## Equus caballus CD58 (Ig-like domain-containing protein)

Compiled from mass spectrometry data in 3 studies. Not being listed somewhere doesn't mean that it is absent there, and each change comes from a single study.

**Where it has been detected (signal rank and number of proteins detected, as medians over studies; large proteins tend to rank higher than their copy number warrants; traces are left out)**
- deep digital flexor tendon	no. 750 of 3900 (1 study)
- superficial digital flexor tendon	no. 830 of 4600 (1 study)
- common digital extensor tendon	no. 1300 of 3800 (1 study)
- myofibroblasts	no. 1700 of 3200 (1 study)
- left ventricle	no. 3100 of 4500 (1 study)

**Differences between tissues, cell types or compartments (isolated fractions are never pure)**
- Equus caballus | deep digital flexor tendon vs common digital extensor tendon | 2.2× higher (n=19)
- Equus caballus | superficial digital flexor tendon vs common digital extensor tendon | 2× higher (n=19)